# VPS4, Vacuolar protein sorting-associated protein 4, Candida albicans

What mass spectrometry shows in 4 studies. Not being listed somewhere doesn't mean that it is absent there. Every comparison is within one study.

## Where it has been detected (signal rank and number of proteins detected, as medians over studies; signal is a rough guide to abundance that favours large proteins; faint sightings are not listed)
- cultured cells [no. 1600 of 3600 (3 studies, 1300 to 1600)]
- bone marrow-derived macrophages (Mus musculus with Candida albicans) [no. 5700 of 9300 (1 study)]

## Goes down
- Candida albicans SC5314 cells | Spider medium vs YNB minimal medium | 2× (n=4)